NPM1 – Nucleophosmin, Macaca mulatta

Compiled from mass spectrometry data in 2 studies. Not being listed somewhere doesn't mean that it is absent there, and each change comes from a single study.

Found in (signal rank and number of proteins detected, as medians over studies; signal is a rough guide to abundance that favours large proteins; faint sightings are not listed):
fallopian tube  no. 370 of 6400 (1 study)
spleen  no. 440 of 6400 (1 study)
liver  no. 490 of 4900 (1 study)
stomach  no. 670 of 6600 (1 study)
ovary  no. 600 of 4400 (1 study)
frontal pole  no. 1100 of 6000 (1 study)
cecum  no. 1200 of 6500 (1 study)
facial skin  no. 910 of 3400 (1 study)
femoral vein  no. 960 of 3300 (1 study)
supramarginal gyrus  no. 1600 of 6200 (1 study)
ileocecum  no. 1500 of 5300 (1 study)
femoral artery  no. 1200 of 3500 (1 study)
hypothalamus  no. 1800 of 6100 (1 study)
heart  no. 1400 of 3300 (1 study)
aortic arch  no. 2200 of 4800 (1 study)
hippocampus  no. 2900 of 5800 (1 study)

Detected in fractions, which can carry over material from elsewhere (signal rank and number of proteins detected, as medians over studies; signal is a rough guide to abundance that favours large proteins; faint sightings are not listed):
prefrontal cortex, heat-stable fraction  no. 73 of 1200 (1 study)